GYRBC DNA gyrase subunit B, chloroplastic in Arabidopsis thaliana [Q9SS38]

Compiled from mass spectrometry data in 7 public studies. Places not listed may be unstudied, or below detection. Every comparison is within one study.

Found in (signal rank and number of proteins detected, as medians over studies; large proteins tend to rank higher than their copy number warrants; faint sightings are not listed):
- root  rank 2500 of 4800 (1 study)
- whole plant  rank 2600 of 4800 (2 studies, 1900 to 3300)

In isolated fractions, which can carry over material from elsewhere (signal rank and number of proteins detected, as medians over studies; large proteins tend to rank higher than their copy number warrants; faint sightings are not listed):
- chloroplasts  rank 680 of 3700 (1 study)
- shoot, thylakoids  rank 710 of 2600 (1 study)

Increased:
- seeds of Arabidopsis thaliana accession Col-0; imbibed (48 h) vs after-ripened seeds, monosomal fraction: 2.9x (n=3)
- seeds of Arabidopsis thaliana accession Col-0; imbibed (48 h) vs freshly harvested seeds, polysomal fraction: 5.2x (n=3)

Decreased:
- seeds of Arabidopsis thaliana accession Cvi-0 vs seeds of Arabidopsis thaliana accession Col-0; Cvi-0 vs Col-0, imbibed seeds, monosomal fraction: 2.5x (n=3)
- seeds of Arabidopsis thaliana accession Cvi-0 vs seeds of Arabidopsis thaliana accession Col-0; Cvi-0 vs Col-0, imbibed seeds, polysomal fraction: 4.1x (n=3)
- Arabidopsis thaliana plants; carbon starvation vs control with carbon, in atg7 knockout: 2.2x (n=4)

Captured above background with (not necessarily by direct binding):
- anti-GFP pull-downs from nucleus-enriched extracts of 10-day-old Arabidopsis thaliana seedlings; ACINUS-VENUS-TurboID pull-down vs YFP-TurboID control pull-down: 76x (n=3)